GLP10 (Germin-like protein subfamily 2 member 4), Arabidopsis thaliana

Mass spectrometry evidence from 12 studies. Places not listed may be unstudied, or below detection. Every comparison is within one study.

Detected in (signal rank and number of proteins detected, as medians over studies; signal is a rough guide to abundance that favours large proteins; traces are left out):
leaf | #1300 of 4000 (2 studies, 800 to 1700)
whole plant | #3100 of 10000 (1 study)
root | #2900 of 6100 (2 studies, 2100 to 3600)
seedling | #3300 of 6300 (3 studies, 2000 to 3700)
seed | #5000 of 7800 (1 study)

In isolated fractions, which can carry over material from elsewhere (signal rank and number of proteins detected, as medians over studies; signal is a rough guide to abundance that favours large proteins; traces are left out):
rosette, apoplast | #96 of 820 (1 study)

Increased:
pNHP2 line vs wild type — leaves of 28-day-old Arabidopsis thaliana plants — 2.1× (n=3)
carbon starvation vs control with carbon — Arabidopsis thaliana Col-0 plants — 3.5× (n=4)
carbon starvation vs control with carbon, in atg5 knockout — Arabidopsis thaliana plants — 2.2× (n=4)
carbon starvation vs control with carbon, in atg7 knockout — Arabidopsis thaliana plants — quantified only in atg7 carbon starvation (n=4)
carbon starvation vs control with carbon, in atg8 nine-gene mutant — Arabidopsis thaliana plants — 3.1× (n=4)

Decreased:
cold acclimation vs non-acclimated — apoplastic cell wall-associated proteins extracted with CaCl2 from rosettes of Arabidopsis thaliana accession Col-0 — 1.6× (n=4)
cold acclimation vs non-acclimated — apoplastic cell wall-associated proteins extracted with CaCl2 from rosettes of Arabidopsis thaliana accession N14 — 2.4× (n=4)
ctu2 mutant vs wild type — shoots of 15-day-old Arabidopsis thaliana seedlings — 2× (n=6)